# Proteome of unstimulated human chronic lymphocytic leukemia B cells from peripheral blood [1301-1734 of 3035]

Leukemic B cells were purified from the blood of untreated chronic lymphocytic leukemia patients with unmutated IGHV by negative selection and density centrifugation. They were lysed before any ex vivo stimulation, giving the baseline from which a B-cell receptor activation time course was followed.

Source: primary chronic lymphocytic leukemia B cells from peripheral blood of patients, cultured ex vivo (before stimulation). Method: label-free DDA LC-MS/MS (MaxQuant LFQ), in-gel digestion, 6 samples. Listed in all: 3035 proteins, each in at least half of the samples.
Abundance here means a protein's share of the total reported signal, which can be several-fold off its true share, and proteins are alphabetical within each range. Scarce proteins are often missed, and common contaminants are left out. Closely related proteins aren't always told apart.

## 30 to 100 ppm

| gene name | protein |
| --- | --- |
| ABAT | 4-aminobutyrate aminotransferase, mitochondrial |
| ACADS | Short-chain specific acyl-CoA dehydrogenase, mitochondrial |
| ACADSB | Short/branched chain specific acyl-CoA dehydrogenase, mitochondrial |
| ACAP2 | Arf-GAP with coiled-coil, ANK repeat and PH domain-containing protein 2 |
| ACBD3 | Golgi resident protein GCP60 |
| ACSL1 | Long-chain-fatty-acid--CoA ligase 1 |
| ACSS1 | Acetyl-coenzyme A synthetase 2-like, mitochondrial |
| ADNP | Activity-dependent neuroprotector homeobox protein |
| ADPRH | ADP-ribosylhydrolase ARH1 |
| ADSS2 | Adenylosuccinate synthetase isozyme 2 |
| AGFG1 | Arf-GAP domain and FG repeat-containing protein 1 |
| AGO1 | Protein argonaute-1 |
| ALAD | Delta-aminolevulinic acid dehydratase |
| ALDH1B1 | Aldehyde dehydrogenase X, mitochondrial |
| AMDHD2 | N-acetylglucosamine-6-phosphate deacetylase |
| ANKRD13A | Ankyrin repeat domain-containing protein 13A |
| AP1G2 | AP-1 complex subunit gamma-like 2 |
| AP2A2 | AP-2 complex subunit alpha-2 |
| AP2M1 | AP-2 complex subunit mu |
| AP3M1 | AP-3 complex subunit mu-1 |
| AQR | RNA helicase aquarius |
| ARAP1 | Arf-GAP with Rho-GAP domain, ANK repeat and PH domain-containing protein 1 |
| ARHGAP15 | Rho GTPase-activating protein 15 |
| ARHGAP24 | Rho GTPase-activating protein 24 |
| ARHGAP9 | Rho GTPase-activating protein 9 |
| ARL1 | ADP-ribosylation factor-like protein 1 |
| ARL8B | ADP-ribosylation factor-like protein 8B |
| ATL3 | Atlastin-3 |
| ATM | Serine-protein kinase ATM |
| ATP13A1 | Endoplasmic reticulum transmembrane helix translocase |
| ATP1B3 | Sodium/potassium-transporting ATPase subunit beta-3 |
| ATP2A2 | Sarcoplasmic/endoplasmic reticulum calcium ATPase 2 |
| ATP2B1 | Plasma membrane calcium-transporting ATPase 1 |
| ATP5F1EP2/ATP5F1E | ATP synthase subunit epsilon-like protein, mitochondrial |
| ATP5MF | ATP synthase F(0) complex subunit f, mitochondrial |
| ATP6V1C1 | V-type proton ATPase subunit C 1 |
| ATP6V1H | V-type proton ATPase subunit H |
| ATPAF2 | ATP synthase mitochondrial F1 complex assembly factor 2 |
| ATXN10 | Ataxin-10 |
| ATXN2L | Ataxin-2-like protein |
| BABAM2 | BRISC and BRCA1-A complex member 2 |
| BACC1 | BPTF-associated chromatin complex component 1 |
| BAX | Apoptosis regulator BAX |
| BCKDHB | 2-oxoisovalerate dehydrogenase subunit beta, mitochondrial |
| BCL2 | Apoptosis regulator Bcl-2 |
| BCL2L13 | Bcl-2-like protein 13 |
| BLK | Tyrosine-protein kinase Blk |
| BLMH | Bleomycin hydrolase |
| BOLA2 | BolA-like protein 2 |
| BRD4 | Bromodomain-containing protein 4 |
| CAPRIN1 | Caprin-1 |
| CARD11 | Caspase recruitment domain-containing protein 11 |
| CARS2 | Probable cysteine--tRNA ligase, mitochondrial |
| CASP3 | Caspase-3 |
| CBFB | Core-binding factor subunit beta |
| CBX1 | Chromobox protein homolog 1 |
| CBX5 | Chromobox protein homolog 5 |
| CCDC158 | Coiled-coil domain-containing protein 158 |
| CCDC6 | Coiled-coil domain-containing protein 6 |
| CCS | Copper chaperone for superoxide dismutase |
| CDC40 | Pre-mRNA-processing factor 17 |
| CDC73 | Parafibromin |
| CDK14 | Cyclin-dependent kinase 14 |
| CDK2 | Cyclin-dependent kinase 2 |
| CFAP20 | Cilia- and flagella-associated protein 20 |
| CHAMP1 | Chromosome alignment-maintaining phosphoprotein 1 |
| CHERP | Calcium homeostasis endoplasmic reticulum protein |
| CHMP1B | Charged multivesicular body protein 1b |
| CHMP7 | Charged multivesicular body protein 7 |
| CHORDC1 | Cysteine and histidine-rich domain-containing protein 1 |
| CISD1 | CDGSH iron-sulfur domain-containing protein 1 |
| CISD2 | CDGSH iron-sulfur domain-containing protein 2 |
| CLTA | Clathrin light chain A |
| CMTR1 | Cap-specific mRNA (nucleoside-2'-O-)-methyltransferase 1 |
| CNBP | CCHC-type zinc finger nucleic acid binding protein |
| CNOT1 | CCR4-NOT transcription complex subunit 1 |
| COASY | Bifunctional coenzyme A synthase |
| COMMD8 | COMM domain-containing protein 8 |
| COMT | Catechol O-methyltransferase |
| COPE | Coatomer subunit epsilon |
| COPG2 | Coatomer subunit gamma-2 |
| COPS7B | COP9 signalosome complex subunit 7b |
| COPS8 | COP9 signalosome complex subunit 8 |
| COPZ1 | Coatomer subunit zeta-1 |
| COX6C | Cytochrome c oxidase subunit 6C |
| COX7A2 | Cytochrome c oxidase subunit 7A2, mitochondrial |
| CPT1A | Carnitine O-palmitoyltransferase 1, liver isoform |
| CSNK2A2 | Casein kinase II subunit alpha' |
| CSNK2B | Casein kinase II subunit beta |
| CSTF2 | Cleavage stimulation factor subunit 2 |
| CSTF3 | Cleavage stimulation factor subunit 3 |
| CTPS1 | CTP synthase 1 |
| CTPS2 | CTP synthase 2 |
| CTSD | Cathepsin D |
| CUTA | Protein CutA |
| CYB561A3 | Lysosomal membrane ascorbate-dependent ferrireductase CYB561A3 |
| CYBC1 | Cytochrome b-245 chaperone 1 |
| CZIB | CXXC motif containing zinc binding protein |
| DBT | Lipoamide acyltransferase component of branched-chain alpha-keto acid dehydrogenase complex, mitochondrial |
| DCUN1D1 | DCN1-like protein 1 |
| DDX41 | Probable ATP-dependent RNA helicase DDX41 |
| DFFA | DNA fragmentation factor subunit alpha |
| DGLUCY | D-glutamate cyclase, mitochondrial |
| DGUOK | Deoxyguanosine kinase, mitochondrial |
| DHRS4 | Dehydrogenase/reductase SDR family member 4 |
| DKC1 | H/ACA ribonucleoprotein complex subunit DKC1 |
| DNAJB1 | DnaJ homolog subfamily B member 1 |
| DNAJB11 | DnaJ homolog subfamily B member 11 |
| DNAJC10 | DnaJ homolog subfamily C member 10 |
| DNAJC11 | DnaJ homolog subfamily C member 11 |
| DNAJC9 | DnaJ homolog subfamily C member 9 |
| DPM1 | Dolichol-phosphate mannosyltransferase subunit 1 |
| DRAP1 | Dr1-associated corepressor |
| DTYMK | Thymidylate kinase |
| DUT | Deoxyuridine 5'-triphosphate nucleotidohydrolase, mitochondrial |
| EDF1 | Endothelial differentiation-related factor 1 |
| EEF1E1 | Eukaryotic translation elongation factor 1 epsilon-1 |
| EFL1 | Elongation factor-like GTPase 1 |
| EHD3 | EH domain-containing protein 3 |
| EHD4 | EH domain-containing protein 4 |
| EIF1 | Eukaryotic translation initiation factor 1 |
| EIF1AX | Eukaryotic translation initiation factor 1A, X-chromosomal |
| EIF2A | Eukaryotic translation initiation factor 2A |
| EIF2S2 | Eukaryotic translation initiation factor 2 subunit 2 |
| EIF5 | Eukaryotic translation initiation factor 5 |
| ELOB | Elongin-B |
| EMG1 | Ribosomal RNA small subunit methyltransferase NEP1 |
| EML3 | Echinoderm microtubule-associated protein-like 3 |
| ENOPH1 | Enolase-phosphatase E1 |
| EPS15 | Epidermal growth factor receptor substrate 15 |
| EPS15L1 | Epidermal growth factor receptor substrate 15-like 1 |
| ERAP2 | Endoplasmic reticulum aminopeptidase 2 |
| ERGIC1 | Endoplasmic reticulum-Golgi intermediate compartment protein 1 |
| ERLIN2 | Erlin-2 |
| ESYT2 | Extended synaptotagmin-2 |
| EXOC4 | Exocyst complex component 4 |
| EXOSC10 | Exosome complex component 10 |
| EXOSC7 | Exosome complex component RRP42 |
| FABP5 | Fatty acid-binding protein 5 |
| FASN | Fatty acid synthase |
| FBLN1 | Fibulin-1 |
| FDXR | NADPH:adrenodoxin oxidoreductase, mitochondrial |
| FGD2 | FYVE, RhoGEF and PH domain-containing protein 2 |
| FGR | Tyrosine-protein kinase Fgr |
| FIS1 | Mitochondrial fission 1 protein |
| FKBP1A | Peptidyl-prolyl cis-trans isomerase FKBP1A |
| FKBP2 | Peptidyl-prolyl cis-trans isomerase FKBP2 |
| FLI1 | Friend leukemia integration 1 transcription factor |
| FNTA | Protein farnesyltransferase/geranylgeranyltransferase type-1 subunit alpha |
| FOXP1 | Forkhead box protein P1 |
| FUBP3 | Far upstream element-binding protein 3 |
| FXR1 | RNA-binding protein FXR1 |
| G3BP2 | Ras GTPase-activating protein-binding protein 2 |
| GALK1 | Galactokinase |
| GALM | Galactose mutarotase |
| GATM | Glycine amidinotransferase, mitochondrial |
| GBE1 | 1,4-alpha-glucan-branching enzyme |
| GEMIN5 | Gem-associated protein 5 |
| GGCT | Gamma-glutamylcyclotransferase |
| GIT1 | ARF GTPase-activating protein GIT1 |
| GM2A | Ganglioside GM2 activator |
| GMPPA | Mannose-1-phosphate guanylyltransferase regulatory subunit alpha |
| GNAS | Guanine nucleotide-binding protein G(s) subunit alpha isoforms short |
| GNL1 | Guanine nucleotide-binding protein-like 1 |
| GPX4 | Phospholipid hydroperoxide glutathione peroxidase GPX4 |
| GTPBP1 | GTP-binding protein 1 |
| HACD3 | Very-long-chain (3R)-3-hydroxyacyl-CoA dehydratase 3 |
| HDHD3 | Haloacid dehalogenase-like hydrolase domain-containing protein 3 |
| HDLBP | Vigilin |
| HEATR5B | HEAT repeat-containing protein 5B |
| HEBP2 | Heme-binding protein 2 |
| HERC4 | Probable E3 ubiquitin-protein ligase HERC4 |
| HGS | Hepatocyte growth factor-regulated tyrosine kinase substrate |
| HLA-DQA1 | HLA class II histocompatibility antigen, DQ alpha 1 chain |
| HMBS | Porphobilinogen deaminase |
| HMOX1 | Heme oxygenase 1 |
| HPCAL1/HPCA | Hippocalcin-like protein 1 |
| HSD17B8 | (3R)-3-hydroxyacyl-CoA dehydrogenase |
| IBA57 | Iron-sulfur cluster assembly factor IBA57, mitochondrial |
| IGHD | Immunoglobulin heavy constant delta |
| IK | Protein Red |
| IKBKB | Inhibitor of nuclear factor kappa-B kinase subunit beta |
| INTS3 | Integrator complex subunit 3 |
| IPO4 | Importin-4 |
| IRF3 | Interferon regulatory factor 3 |
| IRF8 | Interferon regulatory factor 8 |
| ISG15 | Ubiquitin-like protein ISG15 |
| ITGB1 | Integrin beta-1 |
| KDM1A | Lysine-specific histone demethylase 1A |
| KDM4B | Lysine-specific demethylase 4B |
| KIF2A | Kinesin-like protein KIF2A |
| KPNA4 | Importin subunit alpha-3 |
| KPNA6 | Importin subunit alpha-7 |
| KTN1 | Kinectin |
| KYAT3 | Kynurenine--oxoglutarate transaminase 3 |
| KYNU | Kynureninase |
| LAMTOR3 | Ragulator complex protein LAMTOR3 |
| LANCL2 | LanC-like protein 2 |
| LMAN1 | Protein ERGIC-53 |
| LPP | Lipoma-preferred partner |
| LPXN | Leupaxin |
| LRCH3 | DISP complex protein LRCH3 |
| LSM14A | Protein LSM14 homolog A |
| LUC7L3 | Luc7-like protein 3 |
| M6PR | Cation-dependent mannose-6-phosphate receptor |
| MAP2K3 | Dual specificity mitogen-activated protein kinase kinase 3 |
| MAP4K1 | Mitogen-activated protein kinase kinase kinase kinase 1 |
| MAPK13 | Mitogen-activated protein kinase 13 |
| MAPK14 | Mitogen-activated protein kinase 14 |
| MAPK3 | Mitogen-activated protein kinase 3 |
| MAVS | Mitochondrial antiviral-signaling protein |
| MCM2 | DNA replication licensing factor MCM2 |
| MCM4 | DNA replication licensing factor MCM4 |
| MCM6 | DNA replication licensing factor MCM6 |
| MCM7 | DNA replication licensing factor MCM7 |
| METAP1 | Methionine aminopeptidase 1 |
| METTL3 | N(6)-adenosine-methyltransferase catalytic subunit METTL3 |
| MGMT | Methylated-DNA--protein-cysteine methyltransferase |
| MIX23 | Protein MIX23 |
| MLEC | Malectin |
| MMS19 | MMS19 nucleotide excision repair protein homolog |
| MPG | DNA-3-methyladenine glycosylase |
| MRPS22 | Small ribosomal subunit protein mS22 |
| MSH2 | DNA mismatch repair protein Msh2 |
| MTFR1L | Mitochondrial fission regulator 1-like |
| MTX2 | Metaxin-2 |
| MX2 | Interferon-induced GTP-binding protein Mx2 |
| MYG1 | MYG1 exonuclease |
| MYO1E | Unconventional myosin-Ie |
| NAAA | N-acylethanolamine-hydrolyzing acid amidase |
| NARS2 | Asparaginyl-tRNA synthetase |
| NAT10 | RNA cytidine acetyltransferase |
| NCF2 | Neutrophil cytosol factor 2 |
| NCOA5 | Nuclear receptor coactivator 5 |
| NDUFA13 | NADH dehydrogenase [ubiquinone] 1 alpha subcomplex subunit 13 |
| NDUFA4 | Cytochrome c oxidase subunit NDUFA4 |
| NDUFA6 | NADH dehydrogenase [ubiquinone] 1 alpha subcomplex subunit 6 |
| NDUFA8 | NADH dehydrogenase [ubiquinone] 1 alpha subcomplex subunit 8 |
| NDUFA9 | NADH dehydrogenase [ubiquinone] 1 alpha subcomplex subunit 9, mitochondrial |
| NDUFB4 | NADH dehydrogenase [ubiquinone] 1 beta subcomplex subunit 4 |
| NEDD8 | Ubiquitin-like protein NEDD8 |
| NELFA | Negative elongation factor A |
| NELFB | Negative elongation factor B |
| NFATC1 | Nuclear factor of activated T-cells, cytoplasmic 1 |
| NHP2 | H/ACA ribonucleoprotein complex subunit 2 |
| NIF3L1 | NIF3-like protein 1 |
| NIPSNAP3A | Protein NipSnap homolog 3A |
| NOMO2/NOMO3 | BOS complex subunit NOMO2 |
| NOSIP | Nitric oxide synthase-interacting protein |
| NRBP1 | Nuclear receptor-binding protein |
| NTPCR | Cancer-related nucleoside-triphosphatase |
| NUCKS1 | Nuclear ubiquitous casein and cyclin-dependent kinase substrate 1 |
| NUDT16L1 | Tudor-interacting repair regulator protein |
| NUP153 | Nuclear pore complex protein Nup153 |
| NUP214 | Nuclear pore complex protein Nup214 |
| NUP54 | Nucleoporin p54 |
| NUP62 | Nuclear pore glycoprotein p62 |
| NUP85 | Nuclear pore complex protein Nup85 |
| NXF1 | Nuclear RNA export factor 1 |
| OGFR | Opioid growth factor receptor |
| PACSIN2 | Protein kinase C and casein kinase substrate in neurons protein 2 |
| PAPOLA | Poly(A) polymerase alpha |
| PCIF1 | mRNA (2'-O-methyladenosine-N(6)-)-methyltransferase |
| PCNP | PEST proteolytic signal-containing nuclear protein |
| PDE12 | 2',5'-phosphodiesterase 12 |
| PDP1 | [Pyruvate dehydrogenase [acetyl-transferring]]-phosphatase 1, mitochondrial |
| PEF1 | Peflin |
| PEX11B | Peroxisomal membrane protein 11B |
| PGAM5 | Serine/threonine-protein phosphatase PGAM5, mitochondrial |
| PGGT1B | Geranylgeranyl transferase type-1 subunit beta |
| PGRMC2 | Membrane-associated progesterone receptor component 2 |
| PICALM | Phosphatidylinositol-binding clathrin assembly protein |
| PIK3R1 | Phosphatidylinositol 3-kinase regulatory subunit alpha |
| PIK3R4 | Phosphoinositide 3-kinase regulatory subunit 4 |
| PIP4K2A | Phosphatidylinositol 5-phosphate 4-kinase type-2 alpha |
| PITPNA | Phosphatidylinositol transfer protein alpha isoform |
| PKN1 | Serine/threonine-protein kinase N1 |
| PLAA | Phospholipase A-2-activating protein |
| POLDIP3 | Polymerase delta-interacting protein 3 |
| POLR2E | DNA-directed RNA polymerases I, II, and III subunit RPABC1 |
| POR | NADPH--cytochrome P450 reductase |
| PPM1G | Protein phosphatase 1G |
| PPP1CB | Serine/threonine-protein phosphatase PP1-beta catalytic subunit |
| PPP1R18 | Phostensin |
| PPP1R9B | Neurabin-2 |
| PPP2R5C | Serine/threonine-protein phosphatase 2A 56 kDa regulatory subunit gamma isoform |
| PPP4R3A | Serine/threonine-protein phosphatase 4 regulatory subunit 3A |
| PPP5C | Serine/threonine-protein phosphatase 5 |
| PRAG1 | Inactive tyrosine-protein kinase PRAG1 |
| PRDX4 | Peroxiredoxin-4 |
| PREX1 | Phosphatidylinositol 3,4,5-trisphosphate-dependent Rac exchanger 1 protein |
| PRKAA1 | 5'-AMP-activated protein kinase catalytic subunit alpha-1 |
| PRKAG1 | 5'-AMP-activated protein kinase subunit gamma-1 |
| PRKCD | Protein kinase C delta type |
| PRKRA | Interferon-inducible double-stranded RNA-dependent protein kinase activator A |
| PRPF40A | Pre-mRNA-processing factor 40 homolog A |
| PRPS2 | Ribose-phosphate pyrophosphokinase 2 |
| PSME3 | Proteasome activator complex subunit 3 |
| PSMF1 | Proteasome inhibitor PI31 subunit |
| PTK2B | Protein-tyrosine kinase 2-beta |
| PTPN12 | Tyrosine-protein phosphatase non-receptor type 12 |
| PTRHD1 | Putative peptidyl-tRNA hydrolase PTRHD1 |
| PUM2 | Pumilio homolog 2 |
| PYCR3 | Pyrroline-5-carboxylate reductase 3 |
| QDPR | Dihydropteridine reductase |
| QNG1 | Queuosine 5'-phosphate N-glycosylase/hydrolase |
| QRICH1 | Transcriptional regulator QRICH1 |
| RAB5B | Ras-related protein Rab-5B |
| RABEP1 | Rab GTPase-binding effector protein 1 |
| RAC1/RAC3 | Ras-related C3 botulinum toxin substrate 1 |
| RAE1 | mRNA export factor RAE1 |
| RANBP3 | Ran-binding protein 3 |
| RASAL3 | RAS protein activator like-3 |
| RBBP5 | Retinoblastoma-binding protein 5 |
| RBM10 | RNA-binding protein 10 |
| RBM17 | Splicing factor 45 |
| RBM22 | Pre-mRNA-splicing factor RBM22 |
| RDH14 | Retinol dehydrogenase 14 |
| REEP5 | Receptor expression-enhancing protein 5 |
| REL | Proto-oncogene c-Rel |
| RELA | Transcription factor p65 |
| RIC8A | Chaperone Ric-8A |
| RIGI | Antiviral innate immune response receptor RIG-I |
| RIN3 | Ras and Rab interactor 3 |
| RNASEH2B | Ribonuclease H2 subunit B |
| RNMT | mRNA cap guanine-N(7) methyltransferase |
| ROCK1 | Rho-associated protein kinase 1 |
| RPL5 | Large ribosomal subunit protein uL18 |
| RPRD2 | Regulation of nuclear pre-mRNA domain-containing protein 2 |
| RPS11 | Small ribosomal subunit protein uS17 |
| RPS13 | Small ribosomal subunit protein uS15 |
| RPS18 | Small ribosomal subunit protein uS13 |
| RRAGC/RRAGD | Ras-related GTP-binding protein C |
| RRP9 | U3 small nucleolar RNA-interacting protein 2 |
| RSU1 | Ras suppressor protein 1 |
| RTN4 | Reticulon-4 |
| SACM1L | Phosphatidylinositol-3-phosphatase SAC1 |
| SAR1A | Small COPII coat GTPase SAR1A |
| SARS2 | Serine--tRNA ligase, mitochondrial |
| SART1 | U4/U6.U5 tri-snRNP-associated protein 1 |
| SBDS | Ribosome maturation protein SBDS |
| SCAMP2 | Secretory carrier-associated membrane protein 2 |
| SCAMP3 | Secretory carrier-associated membrane protein 3 |
| SCCPDH | Saccharopine dehydrogenase-like oxidoreductase |
| SCLY | Selenocysteine lyase |
| SCRN2 | Secernin-2 |
| SEC23B | Protein transport protein Sec23B |
| SEC23IP | SEC23-interacting protein |
| SEC61A1 | Protein transport protein Sec61 subunit alpha isoform 1 |
| SEH1L | Nucleoporin SEH1 |
| SERPINA1 | Alpha-1-antitrypsin |
| SF3A2 | Splicing factor 3A subunit 2 |
| SF3B4 | Splicing factor 3B subunit 4 |
| SF3B6 | Splicing factor 3B subunit 6 |
| SFXN3 | Sideroflexin-3 |
| SKP1 | S-phase kinase-associated protein 1 |
| SLFN5 | Schlafen family member 5 |
| SLIRP | SRA stem-loop-interacting RNA-binding protein, mitochondrial |
| SLTM | SAFB-like transcription modulator |
| SMARCB1 | SWI/SNF-related matrix-associated actin-dependent regulator of chromatin subfamily B member 1 |
| SMS | Spermine synthase |
| SNAPIN | SNARE-associated protein Snapin |
| SNRPD1 | Small nuclear ribonucleoprotein Sm D1 |
| SNW1 | SNW domain-containing protein 1 |
| SNX1 | Sorting nexin-1 |
| SNX8 | Sorting nexin-8 |
| SRM | Spermidine synthase |
| SRP54 | Signal recognition particle subunit SRP54 |
| SRPRA | Signal recognition particle receptor subunit alpha |
| SRPRB | Signal recognition particle receptor subunit beta |
| SRSF5 | Serine/arginine-rich splicing factor 5 |
| SSR1 | Translocon-associated protein subunit alpha |
| STAP1 | Signal-transducing adaptor protein 1 |
| STIM1 | Stromal interaction molecule 1 |
| STK26 | Serine/threonine-protein kinase 26 |
| SUMF2 | Inactive C-alpha-formylglycine-generating enzyme 2 |
| SUMO1 | Small ubiquitin-related modifier 1 |
| SUPT6H | Transcription elongation factor SPT6 |
| SUPV3L1 | ATP-dependent RNA helicase SUPV3L1, mitochondrial |
| SURF4 | Surfeit locus protein 4 |
| SYNE3 | Nesprin-3 |
| TAOK3 | Serine/threonine-protein kinase TAO3 |
| TAP2 | Antigen peptide transporter 2 |
| TARS2 | Threonine--tRNA ligase, mitochondrial |
| TBC1D10C | Carabin |
| TBCA | Tubulin-specific chaperone A |
| TBK1 | Serine/threonine-protein kinase TBK1 |
| TECR | Very-long-chain enoyl-CoA reductase |
| TERF2 | Telomeric repeat-binding factor 2 |
| TES | Testin |
| TFAM | Transcription factor A, mitochondrial |
| TFG | Protein TFG |
| THOC5 | THO complex subunit 5 |
| THOC6 | THO complex subunit 6 |
| TIMM50 | Mitochondrial import inner membrane translocase subunit TIM50 |
| TM9SF3 | Transmembrane 9 superfamily member 3 |
| TMED7/TICAM2 | Transmembrane emp24 domain-containing protein 7 |
| TMLHE | Trimethyllysine dioxygenase, mitochondrial |
| TMOD3 | Tropomodulin-3 |
| TMX4 | Thioredoxin-related transmembrane protein 4 |
| TNPO2 | Transportin-2 |
| TOMM40 | Mitochondrial import receptor subunit TOM40 homolog |
| TP53I3 | Quinone oxidoreductase PIG3 |
| TPD52 | Tumor protein D52 |
| TPD52L2 | Tumor protein D54 |
| TPR | Nucleoprotein TPR |
| TPRKB | EKC/KEOPS complex subunit TPRKB |
| TRA2A | Transformer-2 protein homolog alpha |
| TRMT10C | tRNA methyltransferase 10 homolog C |
| TRNT1 | CCA tRNA nucleotidyltransferase 1, mitochondrial |
| TSFM | Elongation factor Ts, mitochondrial |
| TSTD1 | Thiosulfate:glutathione sulfurtransferase |
| TXNL1 | Thioredoxin-like protein 1 |
| UBE2O | (E3-independent) E2 ubiquitin-conjugating enzyme |
| UBQLN1 | Ubiquilin-1 |
| UBXN6 | UBX domain-containing protein 6 |
| UCHL5 | Ubiquitin carboxyl-terminal hydrolase isozyme L5 |
| UFD1 | Ubiquitin recognition factor in ER-associated degradation protein 1 |
| UMPS | Uridine 5'-monophosphate synthase |
| UNC45A | Protein unc-45 homolog A |
| USP10 | Ubiquitin carboxyl-terminal hydrolase 10 |
| VAC14 | Protein VAC14 homolog |
| VAMP8 | Vesicle-associated membrane protein 8 |
| VAPB | Vesicle-associated membrane protein-associated protein B/C |
| VPS33A | Vacuolar protein sorting-associated protein 33A |
| VPS4A | Vacuolar protein sorting-associated protein 4A |
| WDR5 | WD repeat-containing protein 5 |
| WDR77 | Methylosome protein WDR77 |
| WDR81 | WD repeat-containing protein 81 |
| XPNPEP1 | Xaa-Pro aminopeptidase 1 |
| XPOT | Exportin-T |
| YARS2 | Tyrosine--tRNA ligase, mitochondrial |
| ZC3H14 | Zinc finger CCCH domain-containing protein 14 |
| ZCCHC8 | Zinc finger CCHC domain-containing protein 8 |